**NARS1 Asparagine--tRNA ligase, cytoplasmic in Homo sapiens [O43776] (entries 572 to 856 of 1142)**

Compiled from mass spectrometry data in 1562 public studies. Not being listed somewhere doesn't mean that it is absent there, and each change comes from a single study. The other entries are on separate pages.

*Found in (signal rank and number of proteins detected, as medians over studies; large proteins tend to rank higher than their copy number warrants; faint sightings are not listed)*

- substantia nigra [rank 660 of 3200 (4 studies, 540 to 1000)]
- iPSC-derived astrocytes [rank 960 of 6800 (4 studies, 310 to 1600)]
- craniopharyngioma [rank 700 of 3600 (1 study)]
- SW620 cells [rank 830 of 5000 (6 studies, 440 to 1300)]
- melanoma [rank 1000 of 7300 (3 studies, 170 to 1000)]
- OE33 cells [rank 790 of 4600 (2 studies, 530 to 1100)]
- hippocampal graft (Homo sapiens with Mus musculus) [rank 1000 of 7600 (1 study)]
- triple-negative breast cancer cells [rank 560 of 2300 (1 study)]
- BeWo b30 cells [rank 750 of 4000 (1 study)]
- osteoblasts [rank 1000 of 7100 (1 study)]
- SCC13 cells [rank 790 of 4400 (1 study)]
- SK-N-SH cells [rank 690 of 3300 (1 study)]
- 2-cell embryo [rank 930 of 6100 (1 study)]
- colon [rank 790 of 4300 (9 studies, middle half 660 to 1000)]
- T cells [rank 740 of 3700 (7 studies, 420 to 880)]
- colorectal tumor [rank 770 of 4000 (5 studies, 520 to 860)]
- semen [rank 510 of 1800 (1 study)]
- SNU-423 cells [rank 980 of 6600 (1 study)]
- RT-112 cells [rank 610 of 2600 (2 studies, 350 to 870)]
- cerebral cortex [rank 900 of 5500 (5 studies, 720 to 1400)]
- cortical neurons [rank 560 of 2200 (1 study)]
- thyroid gland [rank 780 of 4100 (2 studies, 530 to 1000)]
- KYSE-270 cells [rank 1100 of 8300 (1 study)]
- sonicate fluid [rank 640 of 2700 (1 study)]
- SCC61 cells [rank 710 of 3300 (1 study)]
- monocytes (Homo sapiens with Zika virus) [rank 660 of 2800 (1 study)]
- CD3+ T cells [rank 690 of 3100 (1 study)]
- CD34+ bone marrow cells [rank 790 of 4100 (1 study)]
- SiHa cells [rank 470 of 1400 (1 study)]
- SK-N-BE(2) cells (Homo sapiens with Human alphaherpesvirus 3) [rank 930 of 5600 (1 study)]
- internal thoracic artery endothelial cells [rank 680 of 3000 (1 study)]
- SW1990 cells [rank 1000 of 7000 (1 study)]
- HCC1937 cells [rank 800 of 4100 (1 study)]
- sperm [rank 730 of 3300 (8 studies, middle half 520 to 980)]
- HGEK-16 gingival keratinocytes (Homo sapiens with Aggregatibacter aphrophilus with Aggregatibacter actinomycetemcomitans) [rank 730 of 3300 (1 study)]
- lung tumor [rank 870 of 4700 (5 studies, 400 to 1200)]
- PSN1 cells [rank 1200 of 8900 (1 study)]
- HSMM-C3 cells [rank 820 of 4100 (1 study)]
- exocrine pancreas parenchyma [rank 630 of 2500 (1 study)]
- conventional CD4+ T cells [rank 700 of 3000 (1 study)]
- brown adipocytes [rank 710 of 3100 (1 study)]
- blood serum [rank 470 of 1300 (1 study)]
- esophageal epithelium [rank 640 of 2500 (1 study)]
- HPAC cells [rank 630 of 2400 (3 studies, 520 to 670)]
- retina [rank 830 of 4100 (2 studies, 580 to 1100)]
- AsPC-1 cells [rank 820 of 4000 (3 studies, 640 to 1100)]
- Huh7 cells (Homo sapiens with MERS coronavirus) [rank 1100 of 6900 (1 study)]
- neural stem cell spheroids [rank 670 of 2600 (1 study)]
- BJ fibroblasts [rank 650 of 2500 (1 study)]
- iPSC-derived podocytes [rank 760 of 3400 (1 study)]
- myotubes [rank 660 of 2500 (3 studies, 370 to 760)]
- CD4+ CAR-T cells [rank 940 of 5100 (1 study)]
- coronary artery endothelial cells [rank 820 of 3900 (4 studies, 570 to 970)]
- PNT1A cells [rank 960 of 5300 (1 study)]
- SW480 and SW620 cells [rank 800 of 3700 (1 study)]
- peripheral blood AML blasts [rank 990 of 5500 (1 study)]
- bone marrow [rank 820 of 3800 (2 studies, 560 to 1100)]
- CD8+ T cells [rank 680 of 2600 (3 studies, 470 to 1000)]
- esophagus [rank 780 of 3400 (5 studies, 390 to 870)]
- MFM223 and MDA-MB-231 cells [rank 1100 of 6900 (1 study)]
- pancreatic tumor [rank 960 of 5100 (4 studies, 620 to 1100)]
- dentate gyrus [rank 940 of 4900 (1 study)]
- synovial membrane [rank 1100 of 7000 (1 study)]
- peripheral blood leukemia cells [rank 1000 of 5600 (3 studies, 800 to 1000)]
- skin-derived mast cells [rank 860 of 4100 (1 study)]
- pleura [rank 1000 of 5500 (1 study)]
- paraganglioma [rank 800 of 3500 (1 study)]
- LNCaP-abl cells [rank 590 of 1900 (1 study)]
- cerebellum [rank 840 of 3700 (5 studies, 600 to 1500)]
- maternal-fetal contact region [rank 480 of 1200 (1 study)]
- germinal vesicle oocytes [rank 1100 of 6000 (1 study)]
- Capan-2 cells [rank 680 of 2400 (3 studies, 600 to 780)]
- BEAS-2B cells [rank 990 of 5100 (2 studies, 320 to 1700)]
- synovial fibroblasts [rank 880 of 4100 (2 studies, 510 to 1300)]
- lung [rank 790 of 3200 (10 studies, middle half 670 to 1100)]
- OKF6/TERT1 cells [rank 890 of 4100 (1 study)]
- MDA-MB-231-LM2 cells [rank 1000 of 5600 (1 study)]
- frontal lobe [rank 760 of 3000 (1 study)]
- adrenal gland [rank 1100 of 6300 (3 studies, 650 to 1600)]
- SNU-387 cells [rank 1100 of 6300 (2 studies)]
- menstrual blood-derived mesenchymal stem cells [rank 500 of 1300 (1 study)]
- iris [rank 740 of 2800 (1 study)]
- femoral artery [rank 850 of 3600 (1 study)]
- reticulocytes [rank 480 of 1200 (1 study)]
- EBC-1 cells [rank 1000 of 5000 (2 studies, 870 to 1100)]
- activated CD4+ T cells [rank 830 of 3400 (1 study)]
- tumor-associated macrophages [rank 970 of 4700 (2 studies, 460 to 1500)]
- SEM cells [rank 1300 of 8100 (1 study)]
- regulatory T cells [rank 790 of 3100 (1 study)]
- amniotic fluid cells [rank 740 of 2700 (1 study)]
- HK-2 cells [rank 980 of 4600 (2 studies, 920 to 1000)]
- dorsolateral prefrontal cortex [rank 770 of 2800 (1 study)]
- thoracic aorta [rank 1200 of 6800 (1 study)]
- myospheres [rank 710 of 2500 (1 study)]
- high-grade glioma [rank 840 of 3500 (2 studies, 620 to 1100)]
- HFF-1 cells (Homo sapiens with Monkeypox virus) [rank 800 of 3000 (1 study)]
- RH36 cells [rank 950 of 4300 (1 study)]
- metastatic tumor [rank 670 of 2100 (1 study)]
- left atrial appendage [rank 680 of 2200 (1 study)]
- SD-1 cells [rank 1100 of 5700 (1 study)]
- oocytes [rank 640 of 1900 (1 study)]
- frontal cortex [rank 890 of 3700 (5 studies, 460 to 1600)]
- SUIT-2 cells [rank 700 of 2300 (2 studies, 690 to 720)]
- T2 cells [rank 1000 of 4700 (1 study)]
- CD4+ T cells [rank 1100 of 5200 (4 studies, 840 to 1700)]
- Huh7 xenograft tumor (Homo sapiens with Mus musculus) [rank 990 of 4400 (1 study)]
- CD8+ T cell clones [rank 800 of 2800 (1 study)]
- white matter [rank 840 of 3100 (4 studies, 440 to 1200)]
- VL-17A cells [rank 1200 of 6100 (1 study)]
- intrahepatic cholangiocarcinoma cell lines [rank 780 of 2700 (1 study)]
- astrocytes (Homo sapiens with Severe acute respiratory syndrome coronavirus 2) [rank 1100 of 5600 (1 study)]
- AGS cells [rank 1100 of 5300 (3 studies, 840 to 1200)]
- small intestine epithelium [rank 460 of 890 (1 study)]
- sensorimotor cortex [rank 880 of 3200 (1 study)]
- testis [rank 970 of 3900 (2 studies, 750 to 1200)]
- RERF-LC-KJ cells [rank 890 of 3300 (1 study)]
- prefrontal cortex [rank 630 of 1600 (3 studies, 380 to 660)]
- SQ20B cells [rank 880 of 3200 (1 study)]
- skin mast cells [rank 840 of 2900 (1 study)]
- embryo [rank 540 of 1200 (1 study)]
- HEK293T cells (Homo sapiens with Severe acute respiratory syndrome coronavirus 2) [rank 1100 of 5200 (1 study)]
- HCT-15 cells [rank 1200 of 5900 (2 studies, 550 to 1900)]
- iPSC-derived skeletal muscle cells [rank 540 of 1200 (1 study)]
- pancreatic stellate cells [rank 810 of 2600 (2 studies, 600 to 1000)]
- lymph node [rank 710 of 2000 (1 study)]
- Huh-7 Lunet cells [rank 820 of 2700 (1 study)]
- CuFi-5 cells [rank 960 of 3700 (1 study)]
- thymus [rank 880 of 3100 (1 study)]
- H1975 cells [rank 870 of 3000 (1 study)]
- ventricular zone [rank 820 of 2600 (1 study)]
- bronchoalveolar lavage fluid [rank 720 of 2000 (3 studies, 680 to 1100)]
- colon submucosa/wall [rank 880 of 3000 (1 study)]
- 786-O cells [rank 700 of 1900 (2 studies, 580 to 830)]
- endometrial stromal cells [rank 580 of 1300 (1 study)]
- pancreatic ductal adenocarcinoma xenograft (Homo sapiens with Mus musculus) [rank 860 of 2800 (1 study)]
- left atrium [rank 1200 of 5300 (1 study)]
- glioblastoma stem cells [rank 880 of 2900 (2 studies, 380 to 1400)]
- breast lobules [rank 490 of 900 (1 study)]
- placenta [rank 740 of 2100 (2 studies, 460 to 1000)]
- middle temporal gyrus [rank 940 of 3200 (1 study)]
- left ventricle [rank 1200 of 5000 (5 studies, 860 to 1700)]
- urinary bladder [rank 910 of 3100 (2 studies, 860 to 960)]
- adrenal medulla [rank 820 of 2400 (1 study)]
- CFPAC-1 cells [rank 770 of 2200 (2 studies, 720 to 830)]
- induced regulatory T cells [rank 980 of 3500 (1 study)]
- A1847 cells [rank 1100 of 4400 (1 study)]
- type 2 skeletal muscle fibers [rank 720 of 1900 (1 study)]
- primary hepatocytes [rank 1200 of 4900 (3 studies, 840 to 1600)]
- teratoma [rank 980 of 3400 (1 study)]
- right atrium [rank 1200 of 5200 (2 studies, 1100 to 1300)]
- breast [rank 860 of 2600 (5 studies, 370 to 1200)]
- duodenum [rank 620 of 1300 (2 studies, 580 to 660)]
- alveolar type 2 epithelial cells [rank 860 of 2600 (1 study)]
- differentiated SH-SY5Y cells [rank 620 of 1300 (1 study)]
- mitral valve [rank 930 of 3000 (1 study)]
- HMC3 cells [rank 1500 of 8100 (2 studies, 920 to 2200)]
- seminal plasma [rank 480 of 780 (1 study)]
- ovary [rank 1000 of 3600 (2 studies, 900 to 1200)]
- parietal cortex [rank 1000 of 3700 (1 study)]
- gastric tumor tissue [rank 660 of 1500 (1 study)]
- SF188 cells [rank 900 of 2800 (1 study)]
- bile duct [rank 1200 of 4600 (1 study)]
- rectal cancer [rank 1100 of 4000 (1 study)]
- NUGC-4 cells [rank 840 of 2300 (1 study)]
- intervertebral disc (Homo sapiens with Mycobacterium tuberculosis) [rank 650 of 1400 (1 study)]
- liver [rank 1200 of 4700 (20 studies, middle half 930 to 1300)]
- ascending colon [rank 830 of 2300 (1 study)]
- blood platelets [rank 990 of 3200 (3 studies, 760 to 1200)]
- JSQ-3 cells [rank 1000 of 3300 (1 study)]
- heart [rank 1100 of 4200 (3 studies, 1000 to 1400)]
- HFE145 cells [rank 860 of 2400 (1 study)]
- meningioma [rank 710 of 1600 (2 studies, 440 to 980)]
- pancreatic tumor epithelium [rank 1000 of 3200 (1 study)]
- air-liquid interface bronchial epithelial cultures (Homo sapiens with Rhinovirus C) [rank 780 of 1900 (1 study)]
- infrarenal aorta [rank 860 of 2300 (1 study)]
- tear fluid and conjunctival cells [rank 590 of 1100 (1 study)]
- right atrial appendage [rank 1100 of 3900 (1 study)]
- pancreatic tumor stroma [rank 780 of 1900 (1 study)]
- amygdala [rank 750 of 1700 (1 study)]
- interventricular septum [rank 1300 of 5400 (1 study)]
- placental villi (Homo sapiens with Zika virus) [rank 1000 of 3200 (1 study)]
- uterine fluid [rank 900 of 2400 (1 study)]
- trigeminal ganglion [rank 880 of 2300 (1 study)]
- ileal surface epithelium [rank 600 of 1100 (1 study)]
- adipose tissue mast cells [rank 1000 of 3000 (1 study)]
- epithelial cells [rank 1000 of 2900 (1 study)]
- dermis [rank 940 of 2500 (2 studies, 920 to 970)]
- astrocytes (Homo sapiens with Human immunodeficiency virus 1 with Severe acute respiratory syndrome coronavirus 2) [rank 1400 of 5600 (1 study)]
- tonsil [rank 1100 of 3600 (2 studies, 900 to 1400)]
- MKN45 cells [rank 930 of 2400 (1 study)]
- tubulointerstitium [rank 680 of 1300 (1 study)]
- skeletal muscle organoids [rank 580 of 920 (1 study)]
- vertebra [rank 1400 of 5700 (1 study)]
- glomeruli [rank 1200 of 4000 (2 studies, 1100 to 1300)]
- chronic lymphocytic leukemia cells [rank 1200 of 3800 (3 studies, 800 to 1300)]
- OV231 cells [rank 1600 of 7200 (1 study)]
- glomerulus [rank 830 of 1900 (3 studies, 770 to 830)]
- occipital cortex [rank 1200 of 3800 (1 study)]
- cortical plate [rank 980 of 2600 (1 study)]
- melanoma tumor [rank 1000 of 2700 (1 study)]
- B cells [rank 1000 of 2900 (3 studies, 300 to 1400)]
- MO3.13 cells [rank 800 of 1700 (3 studies, 400 to 860)]
- bone marrow leukemic blasts [rank 910 of 2200 (1 study)]
- heart left ventricle [rank 1100 of 3100 (5 studies, 800 to 1700)]
- skeletal muscle fibers [rank 910 of 2200 (3 studies, 780 to 1300)]
- mural thrombus [rank 820 of 1700 (1 study)]
- placental villi [rank 1100 of 3200 (1 study)]
- HFF cells infected with parasites (Toxoplasma gondii with Homo sapiens) [rank 1300 of 4000 (1 study)]
- intestine [rank 1000 of 2600 (1 study)]
- SU.86.86 cells [rank 1800 of 7900 (1 study)]
- amnion [rank 920 of 2100 (1 study)]
- OCI cells [rank 1100 of 2900 (1 study)]
- chorionic villi [rank 780 of 1500 (1 study)]
- ocular surface [rank 810 of 1600 (1 study)]
- KURAMOCHI cells [rank 1400 of 5100 (1 study)]
- lung airway cells [rank 780 of 1500 (1 study)]
- honeycomb cyst airway [rank 1200 of 3500 (1 study)]
- Purkinje cells [rank 1200 of 3400 (1 study)]
- HCA2 fibroblasts [rank 920 of 2000 (1 study)]
- blood neutrophils [rank 1300 of 3900 (8 studies, middle half 890 to 1600)]
- VM-Cub-1 cells [rank 1000 of 2400 (1 study)]
- thyroid [rank 910 of 1900 (3 studies, 740 to 1400)]
- SeAx cells [rank 1200 of 3500 (1 study)]
- vertebra bone marrow [rank 1600 of 5400 (1 study)]
- medulla oblongata [rank 1200 of 2900 (1 study)]
- nasal mucosa [rank 1400 of 4000 (1 study)]
- spleen [rank 1200 of 3200 (1 study)]
- skeletal muscle [rank 1100 of 2600 (12 studies, middle half 820 to 1300)]
- hepatocyte spheroids [rank 1200 of 3200 (3 studies, 660 to 1400)]
- carotid atherosclerotic plaque [rank 1200 of 3000 (2 studies, 1100 to 1300)]
- iPSC-derived neural stem cells (Homo sapiens with Dengue virus) [rank 850 of 1500 (1 study)]
- endometrium [rank 1400 of 4000 (1 study)]
- iPSC-derived neural stem cells (Homo sapiens with Zika virus) [rank 850 of 1500 (1 study)]
- aortic valve [rank 1400 of 3800 (1 study)]
- pelvis bone marrow [rank 1600 of 5500 (1 study)]
- hepatic progenitor cells [rank 1300 of 3400 (1 study)]
- iPSC-derived cardioids [rank 1500 of 4600 (1 study)]
- subcutaneous adipose tissue [rank 1200 of 3100 (4 studies, 860 to 1700)]
- fibroblasts (Homo sapiens with Human betaherpesvirus 5) [rank 1900 of 6900 (1 study)]
- Expi293F cells [rank 1300 of 3400 (1 study)]
- neutrophils [rank 1300 of 3100 (4 studies, 680 to 1400)]
- prostate [rank 1100 of 2500 (3 studies, 750 to 1400)]
- mature scar [rank 860 of 1400 (1 study)]
- visceral adipose tissue [rank 1100 of 2400 (2 studies)]
- hepatocyte-like cells [rank 1300 of 3300 (1 study)]
- temporal lobe [rank 1400 of 3800 (1 study)]
- motor cortex [rank 1300 of 3000 (1 study)]
- lung alveoli [rank 960 of 1700 (1 study)]
- N/TERT-1 keratinocytes [rank 1900 of 6900 (1 study)]
- iPSC-derived neural stem cells [rank 910 of 1500 (1 study)]
- pancreatic stroma [rank 1100 of 2000 (1 study)]
- pelvis [rank 1800 of 5400 (1 study)]
- umbilical cord blood [rank 1100 of 2200 (1 study)]
- dermal interstitial fluid [rank 860 of 1300 (1 study)]
- naive B cells [rank 1000 of 1800 (1 study)]
- platelets [rank 1400 of 3500 (5 studies, 820 to 1800)]
- muscle-tendon tissue [rank 1300 of 3000 (1 study)]
- epidermal keratinocytes [rank 1300 of 2900 (3 studies, 740 to 1400)]
- ABC-1 cells [rank 1400 of 3300 (1 study)]
- skull bone marrow [rank 1600 of 4300 (1 study)]
- lymph node perfusate [rank 940 of 1500 (1 study)]
- MDA-MB-436 cells [rank 1000 of 1600 (1 study)]
- breast cell lines [rank 1200 of 2300 (1 study)]
- gastric tumor stroma [rank 990 of 1500 (1 study)]
- sputum [rank 1200 of 2200 (2 studies, 720 to 1700)]
- RMG-1 cells [rank 1300 of 2500 (1 study)]
- urine [rank 1200 of 2300 (1 study)]
- gingiva [rank 1000 of 1400 (1 study)]
- gastric tumor tissue immune cells [rank 1100 of 1600 (1 study)]
- right ventricle myocardium [rank 1400 of 2600 (1 study)]
- hepatocytes [rank 1600 of 3500 (7 studies, 1100 to 2000)]
- decidua [rank 1200 of 1900 (1 study)]
- type 1 skeletal muscle fibers [rank 1200 of 1900 (1 study)]
- fibroblastic foci [rank 1200 of 2000 (2 studies, 860 to 1600)]
- bile [rank 1300 of 2000 (2 studies, 1100 to 1400)]
- left ventricle myocardium [rank 1500 of 2700 (2 studies, 1300 to 1700)]
- soleus muscle [rank 2000 of 4700 (2 studies, 1400 to 2500)]
- blood [rank 1700 of 3400 (1 study)]
- skull [rank 1900 of 4200 (2 studies, 1700 to 2100)]
- small airway [rank 1500 of 2600 (1 study)]
- carotid artery [rank 1400 of 2200 (1 study)]
- temporal artery [rank 2000 of 4200 (1 study)]
- myocardium [rank 1600 of 2800 (1 study)]
- meninges [rank 1600 of 2800 (2 studies, 1300 to 2000)]
- epithelium overlying fibroblastic foci [rank 1600 of 2500 (1 study)]